GDP-Man:Man(3)GlcNAc(2)-PP-Dol alpha-1,2-mannosyltransferase (Alg11), Rattus norvegicus

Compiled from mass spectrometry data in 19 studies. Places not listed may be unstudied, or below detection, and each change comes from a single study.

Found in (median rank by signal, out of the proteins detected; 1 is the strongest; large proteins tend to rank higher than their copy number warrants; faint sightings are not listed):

INS-1E cells  no. 2400 of 10000 (1 study)
spinal cord  no. 2100 of 6700 (2 studies, 930 to 3400)
Sertoli cells  no. 2000 of 4400 (1 study)
spermatids  no. 2300 of 4200 (1 study)
spermatocytes  no. 2400 of 4300 (1 study)
submandibular gland  no. 2600 of 4700 (1 study)
heart  no. 3700 of 6700 (1 study)
trigeminal ganglion  no. 3200 of 4800 (1 study)
neurointermediate lobe of pituitary  no. 4100 of 7400 (2 studies, 4000 to 4300)
liver  no. 3800 of 5900 (2 studies, 3100 to 4500)
kidney tubules  no. 4000 of 5900 (1 study)
cultured neuronal cells  no. 4100 of 6300 (1 study)
kidney  no. 4600 of 7600 (2 studies, 4600 to 4700)
glomerulus  no. 4300 of 6200 (1 study)
hippocampus  no. 5100 of 8500 (2 studies, 5100 to 5200)
bone marrow mesenchymal stromal cells  no. 4800 of 7300 (1 study)
primitive heart tube  no. 4800 of 7100 (1 study)

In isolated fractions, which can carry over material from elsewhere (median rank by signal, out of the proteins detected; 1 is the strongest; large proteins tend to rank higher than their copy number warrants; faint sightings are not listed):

INS-1E cells, membranes  no. 920 of 9300 (1 study)
L6 myoblasts, membranes  no. 1200 of 6200 (1 study)

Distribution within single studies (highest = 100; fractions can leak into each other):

fractions of INS-1E cells: membranes 100, whole 32, nucleus 15

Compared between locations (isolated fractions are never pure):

membrane fraction vs total lysate [Rattus norvegicus INS-1E cells]: 2.6× higher (n=3)
nucleus vs total lysate [Rattus norvegicus INS-1E cells]: 2.2× lower (n=3)